## fabD Malonyl CoA-acyl carrier protein transacylase in Roseburia intestinalis

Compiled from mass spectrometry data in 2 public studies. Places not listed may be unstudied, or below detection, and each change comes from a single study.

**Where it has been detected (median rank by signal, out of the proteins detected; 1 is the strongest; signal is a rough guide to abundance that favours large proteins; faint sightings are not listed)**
cultured cells	rank 210 of 1700 (1 study)

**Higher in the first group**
intracellular proteins of Roseburia intestinalis L1-82 cultured in YCFA medium | growth on AcGGM vs growth on glucose | 7.9x (n=3)

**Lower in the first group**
Roseburia intestinalis cultures grown anaerobically in mGAM medium | duloxetine vs DMSO control | 1.3x (n=3)
Roseburia intestinalis cultures grown anaerobically in mGAM medium | duloxetine plus isosteviol vs DMSO control | 1.8x (n=3)